== PTX3, Pentraxin-related protein PTX3 in Homo sapiens (entries 1 to 168 of 337) ==

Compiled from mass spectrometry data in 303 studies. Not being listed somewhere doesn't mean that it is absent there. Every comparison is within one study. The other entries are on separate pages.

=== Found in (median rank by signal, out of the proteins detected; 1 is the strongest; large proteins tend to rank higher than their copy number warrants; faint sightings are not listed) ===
• iPSC-derived midbrain progenitor cells [rank 270 of 6700 (1 study)]
• vestibular schwannoma [rank 82 of 530 (1 study)]
• dental pulp [rank 120 of 870 (1 study)]
• pericytes (Homo sapiens with Human immunodeficiency virus 1 with Severe acute respiratory syndrome coronavirus 2) [rank 350 of 6500 (1 study)]
• placenta barrier model [rank 390 of 7000 (1 study)]
• skull [rank 340 of 4200 (2 studies, 83 to 600)]
• blood neutrophils [rank 330 of 3500 (10 studies, middle half 260 to 370)]
• pericytes (Homo sapiens with Severe acute respiratory syndrome coronavirus 2) [rank 520 of 6500 (1 study)]
• pelvis [rank 550 of 5400 (1 study)]
• 3D bone model [rank 440 of 3300 (1 study)]
• surgical drain fluid [rank 340 of 1700 (1 study)]
• neutrophils [rank 490 of 3100 (4 studies, 280 to 1100)]
• skull bone marrow [rank 640 of 4300 (1 study)]
• aortic valve [rank 610 of 3800 (1 study)]
• vertebra [rank 770 of 5700 (1 study)]
• white blood cells [rank 530 of 2100 (2 studies, 390 to 660)]
• vertebra bone marrow [rank 870 of 5400 (1 study)]
• coronary artery smooth muscle cells [rank 750 of 3600 (2 studies, 100 to 1400)]
• internal thoracic artery endothelial cells [rank 710 of 3000 (1 study)]
• glioblastoma [rank 850 of 4300 (4 studies, 500 to 3600)]
• drain fluid [rank 530 of 1500 (1 study)]
• sputum [rank 710 of 2600 (1 study)]
• hepatic stellate cells [rank 1100 of 6400 (1 study)]
• ECRF24 cells [rank 830 of 3300 (1 study)]
• liver sinusoidal endothelial cells [rank 1200 of 6800 (1 study)]
• coronary artery endothelial cells [rank 920 of 3900 (4 studies, 700 to 1500)]
• cancer-associated fibroblasts [rank 1200 of 6400 (1 study)]
• meninges [rank 870 of 3100 (1 study)]
• pelvis bone marrow [rank 1200 of 5500 (1 study)]
• iPSC-derived endothelial cells [rank 1300 of 6700 (1 study)]
• amnion [rank 770 of 2100 (1 study)]
• Huh7 xenograft tumor (Homo sapiens with Mus musculus) [rank 1100 of 4400 (1 study)]
• teratoma [rank 1000 of 3400 (1 study)]
• EA.hy926 cells [rank 1600 of 7900 (2 studies, 1000 to 2100)]
• breast [rank 1500 of 7300 (1 study)]
• bone marrow mesenchymal stromal cells [rank 1300 of 4800 (2 studies, 630 to 1900)]
• endothelial cells [rank 1200 of 4300 (1 study)]
• leukocytes [rank 560 of 880 (1 study)]
• mitral valve [rank 1000 of 3000 (1 study)]
• gingival crevicular fluid (Homo sapiens with microbial community) [rank 930 of 2500 (1 study)]
• gingival crevicular fluid [rank 570 of 880 (1 study)]
• umbilical vein endothelial cells [rank 1500 of 5900 (3 studies, 1200 to 3200)]
• dermal lymphatic endothelial cells [rank 1300 of 4600 (1 study)]
• liver endothelial cells [rank 1800 of 8400 (1 study)]
• endothelial colony forming cells [rank 1800 of 8300 (1 study)]
• skin fibroblasts [rank 1400 of 5000 (4 studies, 1100 to 2400)]
• gingival fibroblasts (Homo sapiens with Human alphaherpesvirus 1) [rank 1500 of 5200 (1 study)]
• myotubes [rank 1100 of 2500 (1 study)]
• olfactory mucosa [rank 1200 of 3300 (1 study)]
• blood outgrowth endothelial cells [rank 2000 of 8300 (1 study)]
• cardiac fibroblasts [rank 1300 of 3200 (2 studies, 820 to 1700)]
• adipose-derived stem cells [rank 1300 of 3100 (1 study)]
• myospheres [rank 1100 of 2500 (1 study)]
• carotid artery [rank 1100 of 2200 (1 study)]
• trigeminal ganglion [rank 1200 of 2300 (1 study)]
• synovial fibroblasts [rank 1600 of 4100 (2 studies, 1500 to 1600)]
• dental pulp stem cells [rank 1700 of 4400 (1 study)]
• cardiac organoids [rank 2100 of 6600 (1 study)]
• pancreatic cancer cell lines [rank 1500 of 3500 (1 study)]
• aortic endothelial cells [rank 2400 of 8600 (1 study)]
• bone marrow stromal cells [rank 1400 of 2800 (2 studies, 910 to 1900)]
• skeletal muscle myotubes [rank 1600 of 3400 (2 studies, 1300 to 1800)]
• mural thrombus [rank 1100 of 1700 (1 study)]
• dermis [rank 1400 of 2500 (2 studies, 1300 to 1400)]
• left atrium [rank 2100 of 5300 (1 study)]
• brain endothelial cells [rank 2700 of 8500 (1 study)]
• brain [rank 2300 of 6300 (1 study)]
• uterine fluid [rank 1400 of 2400 (1 study)]
• IMR-90 cells [rank 2500 of 7500 (1 study)]
• skin [rank 1800 of 3600 (4 studies, 1700 to 3400)]
• carotid atherosclerotic plaque [rank 2000 of 4400 (1 study)]
• cardiac endothelial cells [rank 2800 of 8400 (1 study)]
• glioblastoma tumor [rank 1800 of 3100 (1 study)]
• pancreatic stroma [rank 2400 of 5300 (1 study)]
• dermal fibroblasts [rank 2500 of 5800 (7 studies, 1600 to 3800)]
• pancreas [rank 2600 of 6200 (3 studies, 2600 to 3700)]
• aortic smooth muscle cells [rank 2400 of 5300 (1 study)]
• adipocytes [rank 1800 of 3000 (1 study)]
• bone marrow mesenchymal stem cells [rank 1800 of 2900 (2 studies, 940 to 2600)]
• kidney endothelial cells [rank 3100 of 8500 (1 study)]
• brain microvascular endothelial cells [rank 2500 of 5300 (3 studies, 2100 to 3100)]
• low-density neutrophils [rank 2000 of 3200 (1 study)]
• myocardium [rank 1900 of 2800 (1 study)]
• femoral artery [rank 2100 of 3600 (1 study)]
• fibroblasts [rank 2400 of 4700 (3 studies, 2000 to 2500)]
• cholangiocytes [rank 3100 of 7500 (1 study)]
• metastatic pancreatic ductal adenocarcinoma tumor [rank 3100 of 7000 (1 study)]
• exocrine pancreas [rank 3000 of 6700 (1 study)]
• cultured adipocytes [rank 2900 of 6000 (1 study)]
• thoracic aorta [rank 3100 of 6800 (1 study)]
• exocrine pancreas parenchyma [rank 2900 of 5900 (1 study)]
• lung endothelial cells [rank 3400 of 8500 (1 study)]
• valve interstitial cells [rank 3300 of 7600 (1 study)]
• HUVEC [rank 3000 of 6500 (5 studies, 870 to 4400)]
• heart left ventricle [rank 3200 of 6800 (2 studies, 2600 to 3700)]
• granulosa cells [rank 2900 of 5700 (1 study)]
• bone marrow stromal stem cells [rank 2400 of 3700 (1 study)]
• left ventricle [rank 3000 of 5600 (4 studies, 1800 to 4700)]
• melanoma [rank 3200 of 6100 (2 studies, 3100 to 3200)]
• right atrium [rank 3000 of 5300 (1 study)]
• U-87 MG cells [rank 3200 of 5700 (2 studies, 1600 to 4800)]
• ES-2 cells [rank 2900 of 4800 (1 study)]
• RPE-1 cells [rank 2900 of 4600 (1 study)]
• occipital artery [rank 2800 of 4200 (1 study)]
• colon [rank 3300 of 5800 (2 studies, 1900 to 4600)]
• dermal microvascular endothelial cells [rank 3500 of 6700 (2 studies, 2300 to 4700)]
• neural stem cells [rank 4000 of 8400 (2 studies, 2600 to 5300)]
• PC-3 cells [rank 3500 of 6500 (2 studies, 2700 to 4400)]
• bronchoalveolar lavage fluid [rank 3000 of 4600 (1 study)]
• LX-2 cells [rank 3800 of 7300 (2 studies, 3600 to 3900)]
• lung microvascular endothelial cells [rank 3000 of 4600 (1 study)]
• lung [rank 3900 of 7300 (4 studies, 780 to 4600)]
• MIA PaCa-2 cells [rank 3800 of 6800 (3 studies, 3700 to 3900)]
• breast tumor [rank 3800 of 6700 (1 study)]
• MDA-MB-231 cells [rank 3600 of 5700 (5 studies, 2500 to 5500)]
• LM2 cells [rank 4100 of 7400 (1 study)]
• hTERT RPE-1 cells [rank 4200 of 7800 (2 studies, 3600 to 4900)]
• mesenchymal stem cells [rank 3800 of 6300 (3 studies, 1400 to 4200)]
• HFF-1 cells [rank 3600 of 5400 (1 study)]
• SUM159PT cells [rank 4000 of 6400 (1 study)]
• SH-SY5Y cells [rank 4600 of 8400 (1 study)]
• lung adenocarcinoma cells [rank 4400 of 7100 (2 studies, 3300 to 5400)]
• astrocytes (Homo sapiens with Human immunodeficiency virus 1 with Severe acute respiratory syndrome coronavirus 2) [rank 3900 of 5600 (1 study)]
• LPS141 cells [rank 4800 of 8200 (1 study)]
• HT-1080 cells [rank 5000 of 8500 (2 studies, 4500 to 5400)]
• head and neck squamous cell carcinoma tumor [rank 5300 of 9200 (1 study)]
• foreskin fibroblasts [rank 4700 of 7200 (1 study)]
• ovarian tumor [rank 5000 of 8100 (2 studies, 4200 to 5800)]
• SW1990 cells [rank 4700 of 7000 (1 study)]
• TIG-3 cells [rank 4600 of 6700 (1 study)]
• iPSC-derived macrophages [rank 5400 of 9100 (1 study)]
• iPSC-derived retinal pigment epithelium [rank 5100 of 7600 (1 study)]
• pancreatic tumor [rank 5100 of 7600 (1 study)]
• SU.86.86 cells [rank 5200 of 7900 (1 study)]
• hippocampal graft (Homo sapiens with Mus musculus) [rank 5100 of 7600 (1 study)]
• embryoid bodies [rank 6200 of 9000 (1 study)]

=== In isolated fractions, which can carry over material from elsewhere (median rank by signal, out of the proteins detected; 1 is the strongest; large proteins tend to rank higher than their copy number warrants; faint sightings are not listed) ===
• ASC52telo cells, extracellular vesicles [rank 2 of 3700 (1 study)]
• hTERT-RPE1 cells, culture medium [rank 1 of 540 (1 study)]
• MIA PaCa-2 cells, culture medium [rank 18 of 2500 (3 studies, 3 to 200)]
• amniotic mesenchymal stem cells, culture medium [rank 12 of 970 (1 study)]
• cardiac progenitor cells, extracellular vesicles [rank 14 of 960 (2 studies, 6 to 22)]
• Wharton's jelly mesenchymal stem cells, culture medium [rank 5 of 120 (1 study)]
• HUVEC, culture medium [rank 30 of 3100 (1 study)]
• pancreatic stellate cells, culture medium [rank 25 of 2100 (1 study)]
• mesenchymal stromal cells, extracellular vesicles [rank 37 of 2200 (1 study)]
• adipose-derived mesenchymal stromal cells, culture medium [rank 25 of 870 (4 studies, 12 to 170)]
• bone marrow mesenchymal stromal cells, culture medium [rank 31 of 1100 (2 studies, 18 to 44)]
• mesenchymal progenitors, culture medium [rank 13 of 190 (1 study)]
• adipose-derived mesenchymal stem cells, culture medium [rank 16 of 270 (1 study)]
• stem cells from human exfoliated deciduous teeth, culture medium [rank 46 of 2100 (1 study)]
• PC-3 cells, extracellular vesicles [rank 46 of 2100 (2 studies, 5 to 88)]
• HS-5 cells, culture medium [rank 45 of 1900 (1 study)]
• mesenchymal stromal cells, culture medium [rank 13 of 150 (1 study)]
• dental pulp stem cells, culture medium [rank 56 of 2300 (1 study)]
• endothelial cells, extracellular vesicles [rank 43 of 1100 (1 study)]
• brain microvascular endothelial cells, extracellular vesicles [rank 58 of 1500 (1 study)]
• adipocytes, culture medium [rank 60 of 1600 (1 study)]
• adipose-derived stem cells, culture medium [rank 42 of 700 (1 study)]
• WI-26 fibroblasts, culture medium [rank 72 of 2000 (1 study)]
• vascular smooth muscle cells, extracellular vesicles [rank 86 of 2300 (2 studies, 62 to 110)]
• breast fibroblasts, extracellular vesicles [rank 64 of 1100 (1 study)]
• MDA-MB-231 cells, extracellular vesicles [rank 76 of 1500 (6 studies, 6 to 150)]
• UM-UC-3 cells, extracellular matrix [rank 52 of 650 (1 study)]
• cardiac fibroblasts, culture medium [rank 26 of 160 (1 study)]
• medulloblastoma cell lines, extracellular vesicles [rank 29 of 180 (1 study)]
• dermal fibroblasts, culture medium [rank 98 of 1500 (2 studies, 54 to 140)]
• T24 cells, extracellular matrix [rank 100 of 880 (1 study)]
• 786-O cells, extracellular vesicles [rank 98 of 690 (1 study)]